CRYBB1 Beta-crystallin B1, Bos taurus [P07318]

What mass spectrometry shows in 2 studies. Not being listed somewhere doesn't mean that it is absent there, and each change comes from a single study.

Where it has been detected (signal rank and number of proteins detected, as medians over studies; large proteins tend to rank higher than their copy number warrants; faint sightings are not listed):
- vitreous humor; no. 340 of 1200 (1 study)

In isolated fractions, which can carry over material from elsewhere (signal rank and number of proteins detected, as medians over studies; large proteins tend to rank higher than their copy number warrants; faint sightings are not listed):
- lens cortex, soluble fraction; no. 9 of 710 (1 study)
- lens cortex, insoluble fraction; no. 16 of 1200 (1 study)

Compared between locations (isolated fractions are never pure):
- outer cortex region 2 vs inner cortex — insoluble fraction of lens cortex fiber cells from bovine lenses — 1.5x lower (n=4)